**Caenorhabditis elegans col-49 Cuticle collagen 49**

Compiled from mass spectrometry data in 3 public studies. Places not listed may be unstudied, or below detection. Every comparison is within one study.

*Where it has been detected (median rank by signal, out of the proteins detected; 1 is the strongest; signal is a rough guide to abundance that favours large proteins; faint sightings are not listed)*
- L4 larva	#3200 of 6000 (1 study)
- whole body	#3000 of 5300 (2 studies, 2800 to 3200)
- whole organism	#3000 of 4500 (1 study)

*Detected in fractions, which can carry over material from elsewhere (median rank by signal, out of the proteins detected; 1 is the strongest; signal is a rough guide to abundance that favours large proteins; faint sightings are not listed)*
- L4 larva, mitochondria	#1500 of 5900 (1 study)